Title: HMOX2 (Heme oxygenase), Gallus gallus [E1C7J0]

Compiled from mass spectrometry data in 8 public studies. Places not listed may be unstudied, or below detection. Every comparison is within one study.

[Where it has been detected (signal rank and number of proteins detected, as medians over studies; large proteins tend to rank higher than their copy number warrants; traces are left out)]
- embryonic fibroblasts  rank 520 of 2300 (1 study)
- midbrain  rank 1600 of 5800 (1 study)
- chondrogenic micromass culture  rank 1900 of 5900 (1 study)
- brain  rank 2100 of 6300 (1 study)
- DT40 cells  rank 2400 of 6100 (1 study)
- liver  rank 2300 of 5300 (1 study)

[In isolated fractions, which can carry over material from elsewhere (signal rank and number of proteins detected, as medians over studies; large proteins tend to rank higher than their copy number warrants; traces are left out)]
- DT40 cells, chromatin  rank 430 of 5700 (1 study)

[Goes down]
- chondrogenic micromass cultures from chicken embryonic limb bud chondroprogenitor cells | day 15 vs day 1 of chondrogenic culture | 2.1-fold (n=3)
- chondrogenic micromass cultures from chicken embryonic limb bud chondroprogenitor cells | day 6 vs day 1 of chondrogenic culture | 2.7-fold (n=3)

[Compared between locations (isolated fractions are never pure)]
- Gallus gallus embryo cells | migrasomes (trypsin) vs cell body | 1.4-fold lower (n=2)